== OXSM (3-oxoacyl-ACP synthase, mitochondrial) in Equus caballus ==

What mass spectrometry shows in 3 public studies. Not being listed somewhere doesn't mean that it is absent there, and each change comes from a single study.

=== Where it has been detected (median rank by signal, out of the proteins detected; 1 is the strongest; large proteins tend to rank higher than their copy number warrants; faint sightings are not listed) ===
• left ventricle | rank 550 of 3600 (2 studies, 270 to 830)
• right atrium | rank 640 of 3900 (2 studies, 330 to 960)
• right ventricle | rank 920 of 4600 (1 study)
• left atrium | rank 870 of 3100 (3 studies, 370 to 990)